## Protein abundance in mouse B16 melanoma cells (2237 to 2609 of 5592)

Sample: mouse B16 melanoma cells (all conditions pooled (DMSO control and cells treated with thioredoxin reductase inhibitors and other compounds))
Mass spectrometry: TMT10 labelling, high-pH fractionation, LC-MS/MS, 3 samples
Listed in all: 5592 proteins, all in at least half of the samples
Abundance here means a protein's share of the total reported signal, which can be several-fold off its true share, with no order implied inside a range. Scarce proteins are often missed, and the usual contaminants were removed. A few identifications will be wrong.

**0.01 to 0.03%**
Uncharacterized protein KIAA0930 homolog (5031439G07Rik)
Protein Njmu-R1 (5730455P16Rik)
Aladin (Aaas)
Angio-associated migratory cell protein (Aamp)
Alanyl-tRNA editing protein Aarsd1 (Aarsd1)
Monoacylglycerol lipase ABHD6 (Abhd6)
Costars family protein ABRACL (Abracl)
BRISC complex subunit Abraxas 2 (Abraxas2)
Arf-GAP with coiled-coil, ANK repeat and PH domain-containing protein 2 (Acap2)
Acetyl-CoA acetyltransferase, cytosolic (Acat2)
Golgi resident protein GCP60 (Acbd3)
Low molecular weight phosphotyrosine protein phosphatase (Acp1)
Arf-GAP domain and FG repeat-containing protein 1 (Agfg1)
Adenylate kinase 4, mitochondrial (Ak4)
A-kinase anchor protein 1, mitochondrial (Akap1)
Aldehyde dehydrogenase family 16 member A1 (Aldh16a1)
Succinate-semialdehyde dehydrogenase, mitochondrial (Aldh5a1)
Anaphase-promoting complex subunit 4 (Anapc4)
Ankyrin repeat and LEM domain-containing protein 2 (Ankle2)
MICOS complex subunit Mic27 (Apool)
RNA helicase aquarius (Aqr)
ADP-ribosylation factor 4 (Arf4)
ADP-ribosylation factor-related protein 1 (Arfrp1)
Rho guanine nucleotide exchange factor 12 (Arhgef12)
ADP-ribosylation factor-like protein 1 (Arl1)
Autophagy-related protein 2 homolog B (Atg2b)
Phospholipid-transporting ATPase IH (Atp11a)
ATPase inhibitor, mitochondrial (Atp5if1)
V-type proton ATPase subunit F (Atp6v1f)
Copper-transporting ATPase 1 (Atp7a)
ATP synthase mitochondrial F1 complex assembly factor 1 (Atpaf1)
Lipid droplet-regulating VLDL assembly factor AUP1 (Aup1)
BRISC and BRCA1-A complex member 2 (Babam2)
B-cell receptor-associated protein 29 (Bcap29)
Pre-mRNA-splicing factor SPF27 (Bcas2)
BMS1 homolog, ribosome assembly protein (Yeast) (Bms1)
Vesicle transport protein SEC20 (Bnip1)
Ribosome biogenesis protein BOP1 (Bop1)
Basigin (Bsg)
Caspase-6 (Casp6)
E3 ubiquitin-protein ligase CBL (Cbl)
Coiled-coil domain-containing protein 6 (Ccdc6)
Leukocyte surface antigen CD47 (Cd47)
Cell division cycle protein 23 homolog (Cdc23)
Cell division cycle protein 27 homolog (Cdc27)
Cadherin 19, type 2 (Cdh19)
Chromatin assembly factor 1 subunit B (Chaf1b)
Chromosome alignment-maintaining phosphoprotein 1 (Champ1)
MICOS complex subunit Mic25 (Chchd6)
Charged multivesicular body protein 2a (Chmp2a)
Chondroitin sulfate synthase 3 (Chsy3)
Bis(monoacylglycero)phosphate synthase CLN5 (Cln5)
Metal transporter CNNM3 (Cnnm3)
CCR4-NOT transcription complex subunit 3 (Cnot3)
CCR4-NOT transcription complex subunit 9 (Cnot9)
Conserved oligomeric Golgi complex subunit 1 (Cog1)
Conserved oligomeric Golgi complex subunit 2 (Cog2)
Conserved oligomeric Golgi complex subunit 6 (Cog6)
COMM domain-containing protein 4 (Commd4)
Catechol O-methyltransferase domain-containing protein 1 (Comtd1)
COP9 signalosome complex subunit 8 (Cops8)
Coatomer subunit zeta-1 (Copz1)
Complement component receptor 1-like protein (Cr1l)
Cystathionine gamma-lyase (Cth)
CTTNBP2 N-terminal-like protein (Cttnbp2nl)
Cullin-7 (Cul7)
Pre-mRNA-splicing factor CWC22 homolog (Cwc22)
Cytochrome b5 type B (Cyb5b)
Cytochrome c, somatic (Cycs)
CXXC motif containing zinc binding protein (Czib)
Drebrin (Dbn1)
DDB1- and CUL4-associated factor 7 (Dcaf7)
Probable ATP-dependent RNA helicase DDX47 (Ddx47)
Probable ATP-dependent RNA helicase DDX56 (Ddx56)
Density-regulated protein (Denr)
7-dehydrocholesterol reductase (Dhcr7)
DnaJ homolog subfamily C member 11 (Dnajc11)
Dr1-associated corepressor (Drap1)
D-aminoacyl-tRNA deacylase 2 (Dtd2)
EF-hand domain-containing protein D2 (Efhd2)
Interferon-induced, double-stranded RNA-activated protein kinase (Eif2ak2)
Translation initiation factor eIF2B subunit delta (Eif2b4)
Eukaryotic translation initiation factor 2D (Eif2d)
Eukaryotic translation initiation factor 3 subunit K (Eif3k)
EARP and GARP complex-interacting protein 1 (Eipr1)
Echinoderm microtubule-associated protein-like 4 (Eml4)
Enhancer of rudimentary homolog (Erh)
ESF1 homolog (Esf1)
Extended synaptotagmin-1 (Esyt1)
Exosome complex component RRP43 (Exosc8)
Fumarylacetoacetase (Fah)
Protein Noxp20 (Fam114a1)
Protein FAM98A (Fam98a)
Fanconi anemia group I protein homolog (Fanci)
Peptidyl-prolyl cis-trans isomerase FKBP1A (Fkbp1a)
Inactive peptidyl-prolyl cis-trans isomerase FKBP6 (Fkbp6)
FRY like transcription coactivator (Fryl)
FUN14 domain-containing protein 2 (Fundc2)
Gem (Nuclear organelle) associated protein 4 (Gemin4)
Vitamin K-dependent gamma-carboxylase (Ggcx)
Glutathione hydrolase 7 (Ggt7)
PDZ domain-containing protein GIPC1 (Gipc1)
Glycolipid transfer protein (Gltp)
Ganglioside GM2 activator (Gm2a)
Mannose-1-phosphate guanylyltransferase regulatory subunit alpha (Gmppa)
Guanine nucleotide-binding protein G(I)/G(S)/G(T) subunit beta-1 (Gnb1)
Glucosamine-6-phosphate deaminase 2 (Gnpda2)
Golgin subfamily A member 3 (Golga3)
Golgi phosphoprotein 3 (Golph3)
GPI-anchor transamidase component GPAA1 (Gpaa1)
Glyoxylate reductase/hydroxypyruvate reductase (Grhpr)
Transcription initiation factor IIB (Gtf2b)
General transcription factor 3C polypeptide 1 (Gtf3c1)
General transcription factor 3C polypeptide 4 (Gtf3c4)
Translation factor Guf1, mitochondrial (Guf1)
Protein HEXIM1 (Hexim1)
Porphobilinogen deaminase (Hmbs)
High mobility group protein B3 (Hmgb3)
Non-histone chromosomal protein HMG-17 (Hmgn2)
Histone PARylation factor 1 (Hpf1)
Heat shock-related 70 kDa protein 2 (Hspa2)
Hsp70-binding protein 1 (Hspbp1)
Immunoglobulin-binding protein 1 (Igbp1)
Inhibitor of nuclear factor kappa-B kinase subunit beta (Ikbkb)
Integrator complex subunit 13 (IntS13)
Importin-8 (Ipo8)
Integrin beta-3 (Itgb3)
Inosine triphosphate pyrophosphatase (Itpa)
Jupiter microtubule associated homolog 2 (Jpt2)
BTB/POZ domain-containing protein KCTD12 (Kctd12)
KRR1 small subunit processome component homolog (Krr1)
Glutathione S-transferase LANCL1 (Lancl1)
Probable leucine--tRNA ligase, mitochondrial (Lars2)
Ribosomal biogenesis protein LAS1L (Las1l)
Lysocardiolipin acyltransferase 1 (Lclat1)
Leucine carboxyl methyltransferase 1 (Lcmt1)
RNA polymerase-associated protein LEO1 (Leo1)
Protein lin-7 homolog C (Lin7c)
LIM domain only 7 (Lmo7)
Leucine-rich repeat-containing protein 58 (Lrrc58)
Leucine zipper protein 1 (Luzp1)
Acyl-protein thioesterase 1 (Lypla1)
Protein LZIC (Lzic)
Leucine zipper transcription factor-like protein 1 (Lztfl1)
Melanoma-associated antigen D1 (Maged1)
Endoplasmic reticulum mannosyl-oligosaccharide 1,2-alpha-mannosidase (Man1b1)
Alpha-mannosidase 2C1 (Man2c1)
Microtubule-associated protein 1S (Map1s)
Mitogen-activated protein kinase kinase kinase 4 (Map3k4)
MARCKS-related protein (Marcksl1)
Methionine adenosyltransferase 2 subunit beta (Mat2b)
Methylcrotonoyl-CoA carboxylase subunit alpha, mitochondrial (Mccc1)
Enoyl-[acyl-carrier-protein] reductase, mitochondrial (Mecr)
Ubiquitin carboxyl-terminal hydrolase MINDY-3 (Mindy3)
Matrix metalloproteinase-14 (Mmp14)
MOB-like protein phocein (Mob4)
55 kDa erythrocyte membrane protein (Mpp1)
3-mercaptopyruvate sulfurtransferase (Mpst)
Large ribosomal subunit protein mL44 (Mrpl44)
Large ribosomal subunit protein mL46 (Mrpl46)
Large ribosomal subunit protein mL49 (Mrpl49)
Large ribosomal subunit protein mL53 (Mrpl53)
Large ribosomal subunit protein mL62 (Mrpl58)
Large ribosomal subunit protein bL9m (Mrpl9)
Small ribosomal subunit protein uS10m (Mrps10)
Large ribosomal subunit protein mL65 (Mrps30)
Small ribosomal subunit protein mS31 (Mrps31)
Small ribosomal subunit protein bS6m (Mrps6)
Mitochondrial carrier homolog 2 (Mtch2)
Translation initiation factor IF-2, mitochondrial (Mtif2)
Phosphatidylinositol-3,5-bisphosphate 3-phosphatase MTMR2 (Mtmr2)
N-alpha-acetyltransferase 35, NatC auxiliary subunit (Naa35)
Neurochondrin (Ncdn)
Protein NDRG1 (Ndrg1)
NADH dehydrogenase [ubiquinone] 1 alpha subcomplex subunit 13 (Ndufa13)
NADH dehydrogenase [ubiquinone] iron-sulfur protein 7, mitochondrial (Ndufs7)
NADH dehydrogenase [ubiquinone] iron-sulfur protein 8, mitochondrial (Ndufs8)
Adaptin ear-binding coat-associated protein 1 (Necap1)
Neudesin (Nenf)
NHL repeat-containing protein 2 (Nhlrc2)
Protein Niban 2 (Niban2)
60S ribosome subunit biogenesis protein NIP7 homolog (Nip7)
RNA-binding protein NOB1 (Nob1)
Nucleolar protein 11 (Nol11)
Nucleolar protein 16 (Nop16)
NAD(P)H dehydrogenase [quinone] 1 (Nqo1)
Neuronal cell adhesion molecule (Nrcam)
5'-nucleotidase domain-containing protein 1 (Nt5dc1)
Nuclear ubiquitous casein and cyclin-dependent kinase substrate 1 (Nucks1)
NAD-capped RNA hydrolase NUDT12 (Nudt12)
Nucleoporin Nup37 (Nup37)
Oxysterol-binding protein 1 (Osbp)
Oxysterol-binding protein-related protein 11 (Osbpl11)
Osteoclast-stimulating factor 1 (Ostf1)
Prolyl 3-hydroxylase 1 (P3h1)
Platelet-activating factor acetylhydrolase IB subunit alpha2 (Pafah1b2)
Pyruvate carboxylase, mitochondrial (Pc)
Poly(rC)-binding protein 4 (Pcbp4)
PCI domain-containing protein 2 (Pcid2)
Phosducin-like protein (Pdcl)
2',5'-phosphodiesterase 12 (Pde12)
Protein disulfide-isomerase A5 (Pdia5)
PDZ and LIM domain protein 7 (Pdlim7)
Protein pelota homolog (Pelo)
Prefoldin subunit 1 (Pfdn1)
Membrane-associated progesterone receptor component 2 (Pgrmc2)
Phosphorylated adapter RNA export protein (Phax)
PHD finger-like domain-containing protein 5A (Phf5a)
Pleckstrin homology-like domain family B member 1 (Phldb1)
Phosphatidylinositol 4-kinase type 2-beta (Pi4k2b)
Phosphoinositide 3-kinase regulatory subunit 4 (Pik3r4)
Phosphatidylinositol 5-phosphate 4-kinase type-2 gamma (Pip4k2c)
Type 2 phosphatidylinositol 4,5-bisphosphate 4-phosphatase (Pip4p2)
Phosphatidylinositol 4-phosphate 5-kinase type-1 alpha (Pip5k1a)
Purine nucleoside phosphorylase (Pnp)
Suppressor of SWI4 1 homolog (Ppan)
Amidophosphoribosyltransferase (Ppat)
Peptidyl-prolyl cis-trans isomerase F, mitochondrial (Ppif)
Peptidyl-prolyl cis-trans isomerase-like 1 (Ppil1)
Serine/threonine-protein phosphatase PP1-beta catalytic subunit (Ppp1cb)
Protein phosphatase 1 regulatory subunit 12C (Ppp1r12c)
Protein phosphatase 1 regulatory subunit 21 (Ppp1r21)
Serine/threonine-protein phosphatase 2A 56 kDa regulatory subunit alpha isoform (Ppp2r5a)
Protein phosphatase 3 catalytic subunit alpha (Ppp3ca)
Serine/threonine-protein phosphatase 4 regulatory subunit 1 (Ppp4r1)
Palmitoyl-protein thioesterase 1 (Ppt1)
DNA primase large subunit (Prim2)
5'-AMP-activated protein kinase subunit gamma-1 (Prkag1)
DNA-dependent protein kinase catalytic subunit (Prkdc)
Interferon-inducible double-stranded RNA-dependent protein kinase activator A (Prkra)
Protein arginine N-methyltransferase 3 (Prmt3)
Exopolyphosphatase PRUNE1 (Prune1)
PSME3-interacting protein (Psme3ip1)
Polypyrimidine tract-binding protein 3 (Ptbp3)
N-acetyltaurine hydrolase (Pter)
Prostaglandin-H2 D-isomerase (Ptgds)
Protein tyrosine phosphatase type IVA 2 (Ptp4a2)
Peptidyl-tRNA hydrolase 2, mitochondrial (Ptrh2)
Transcriptional activator protein Pur-alpha (Pura)
Ras-related protein Rab-21 (Rab21)
Ras-related protein Rab-32 (Rab32)
Rab GTPase-binding effector protein 2 (Rabep2)
Double-strand-break repair protein rad21 homolog (Rad21)
Ras-related protein Ral-A (Rala)
Probable arginine--tRNA ligase, mitochondrial (Rars2)
Retinoblastoma-binding protein 5 (Rbbp5)
Serine hydrolase RBBP9 (Rbbp9)
RNA-binding protein 42 (Rbm42)
RNA-binding protein 5 (Rbm5)
Reticulocalbin-1 (Rcn1)
Retinol dehydrogenase 13 (Rdh13)
Receptor expression-enhancing protein 5 (Reep5)
RAB11-binding protein RELCH (Relch)
GTP-binding protein Rheb (Rheb)
Mitochondrial Rho GTPase 1 (Rhot1)
Serine/threonine-protein kinase RIO3 (Riok3)
E3 ubiquitin-protein ligase BRE1A (Rnf20)
E3 ubiquitin-protein ligase BRE1B (Rnf40)
mRNA cap guanine-N(7) methyltransferase (Rnmt)
RNA-binding protein Ro60 (RO60)
Replication protein A 14 kDa subunit (Rpa3)
Ribulose-phosphate 3-epimerase (Rpe)
Ubiquitin-ribosomal protein eS31 fusion protein (Rps27a)
Ribosomal RNA processing protein 1 homolog B (Rrp1b)
Remodeling and spacing factor 1 (Rsf1)
RWD domain-containing protein 1 (Rwdd1)
Protein S100-A13 (S100a13)
Small COPII coat GTPase SAR1B (Sar1b)
Protein strawberry notch homolog 1 (Sbno1)
SEC14-like protein 2 (Sec14l2)
Selenoprotein H (Selenoh)
Splicing factor 3B subunit 6 (Sf3b6)
Splicing factor, suppressor of white-apricot homolog (Sfswap)
Endophilin-B2 (Sh3glb2)
SHC-transforming protein 1 (Shc1)
NAD-dependent protein deacetylase sirtuin-2 (Sirt2)
Monocarboxylate transporter 1 (Slc16a1)
Acetyl-coenzyme A transporter 1 (Slc33a1)
Adenosine 3'-phospho 5'-phosphosulfate transporter 1 (Slc35b2)
Zinc transporter SLC39A7 (Slc39a7)
Anion exchange protein (Slc4a7)
High affinity cationic amino acid transporter 1 (Slc7a1)
Mothers against decapentaplegic homolog 4 (Smad4)
Sphingomyelin phosphodiesterase (Smpd1)
Synaptosomal-associated protein 29 (Snap29)
Alpha-synuclein (Snca)
U11/U12 small nuclear ribonucleoprotein 35 kDa protein (Snrnp35)
U5 small nuclear ribonucleoprotein 40 kDa protein (Snrnp40)
Small nuclear ribonucleoprotein-associated protein B (Snrpb/Snrpn)
Small nuclear ribonucleoprotein Sm D3 (Snrpd3)
Sorting nexin-15 (Snx15)
Mitochondrial inner membrane m-AAA protease component paraplegin (Spg7)
Protein SPT2 homolog (Spty2d1)
Steroid receptor RNA activator 1 (Sra1)
SLIT-ROBO Rho GTPase-activating protein 2 (Srgap2)
SRSF protein kinase 1 (Srpk1)
SRSF protein kinase 2 (Srpk2)
Translocon-associated protein subunit delta (Ssr4)
STAM-binding protein (Stambp)
Signal transducer and activator of transcription 3 (Stat3)
Serine/threonine-protein kinase 38 (Stk38)
Stomatin-like protein 2, mitochondrial (Stoml2)
Spermatid perinuclear RNA-binding protein (Strbp)
Striatin-interacting protein 1 (Strip1)
Synapse-associated protein 1 (Syap1)
Synaptotagmin-like protein 2 (Sytl2)
SUZ RNA-binding domain-containing (Szrd1)
Transforming acidic coiled-coil-containing protein 3 (Tacc3)
Threonine--tRNA ligase, mitochondrial (Tars2)
Very-long-chain enoyl-CoA reductase (Tecr)
Alpha-globin transcription factor CP2 (Tfcp2)
THO complex subunit 5 homolog (Thoc5)
Mitochondrial import inner membrane translocase subunit Tim9 (Timm9)
TIP41-like protein (Tiprl)
Transmembrane emp24 domain-containing protein 5 (Tmed5)
Transmembrane emp24 domain-containing protein 7 (Tmed7)
Methyltransferase like 7A1 (Tmt1a)
Toll-interacting protein (Tollip)
Target of Myb1 membrane trafficking protein (Tom1)
Tumor protein D53 (Tpd52l1)
Targeting protein for Xklp2 (Tpx2)
Transformer-2 protein homolog alpha (Tra2a)
Trafficking protein particle complex subunit 6B (Trappc6b)
Transient receptor potential cation channel subfamily V member 2 (Trpv2)
Elongation factor Ts, mitochondrial (Tsfm)
Tetratricopeptide repeat protein 27 (Ttc27)
Tubulin alpha-4A chain (Tuba4a)
Tubulin gamma-1 chain (Tubg1)
Thioredoxin domain-containing protein 12 (Txndc12)
Ubiquitin-like modifier-activating enzyme 5 (Uba5)
Ubiquitin domain-containing protein UBFD1 (Ubfd1)
E3 ubiquitin-protein ligase UBR1 (Ubr1)
Putative E3 ubiquitin-protein ligase UBR7 (Ubr7)
Uridine-cytidine kinase 1 (Uck1)
Ubiquitin-fold modifier-conjugating enzyme 1 (Ufc1)
Ufm1-specific protease 2 (Ufsp2)
Cytochrome b-c1 complex subunit Rieske, mitochondrial (Uqcrfs1)
Uroporphyrinogen decarboxylase (Urod)
Probable U3 small nucleolar RNA-associated protein 11 (Utp11)
U3 small nucleolar RNA-associated protein 18 homolog (Utp18)
Something about silencing protein 10 (Utp3)
U3 small nucleolar RNA-associated protein 6 homolog (Utp6)
Protein virilizer homolog (Virma)
Vacuolar protein sorting-associated protein 11 homolog (Vps11)
Vam6/Vps39-like protein (Vps39)
Vacuolar protein sorting-associated protein 41 homolog (Vps41)
Vacuolar protein sorting-associated protein 51 homolog (Vps51)
Vacuolar protein sorting-associated protein 53 homolog (Vps53)
Vesicle transport through interaction with t-SNAREs homolog 1B (Vti1b)
Actin-binding protein WASF2 (Wasf2)
WD repeat and FYVE domain-containing protein 1 (Wdfy1)
WD repeat-containing protein 18 (Wdr18)
WD repeat-containing protein 37 (Wdr37)
WD repeat-containing protein 91 (Wdr91)
Wolframin (Wfs1)
Protein Wiz (Wiz)
Pre-mRNA-splicing factor SYF1 (Xab2)
Exportin-4 (Xpo4)
5'-3' exoribonuclease 1 (Xrn1)
Y-box-binding protein 3 (Ybx3)
Transcriptional repressor protein YY1 (Yy1)
Zinc finger CCCH domain-containing protein 14 (Zc3h14)
Zinc finger CCCH domain-containing protein 18 (Zc3h18)
Protein zwilch homolog (Zwilch)
Outer kinetochore KNL1 complex subunit ZWINT (Zwint)

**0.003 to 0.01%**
Ceramide synthase 5 (Cers5)
Golgi to ER traffic protein 4 homolog (Get4)
Golgi integral membrane protein 4 (Golim4)
Iron-sulfur cluster assembly enzyme ISCU (Iscu)
Kinesin light chain 4 (Klc4)
Serine/threonine-protein kinase OSR1 (Oxsr1)
Mitochondrial import inner membrane translocase subunit TIM16 (Pam16)
Inorganic pyrophosphatase 2, mitochondrial (Ppa2)